Cricetulus griseus Pre-mRNA-processing factor 40-like A (I79_021853)

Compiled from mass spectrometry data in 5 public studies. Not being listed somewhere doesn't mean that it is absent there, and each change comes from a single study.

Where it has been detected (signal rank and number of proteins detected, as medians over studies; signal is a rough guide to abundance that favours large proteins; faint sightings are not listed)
  CHO-K1GS cells | #710 of 4700 (1 study)
  CHO-K1 cells | #990 of 3700 (4 studies, 500 to 1300)

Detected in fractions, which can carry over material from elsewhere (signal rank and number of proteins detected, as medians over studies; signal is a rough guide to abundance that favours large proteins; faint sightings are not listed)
  CHO cells, subcellular fractions pooled | #1400 of 4600 (1 study)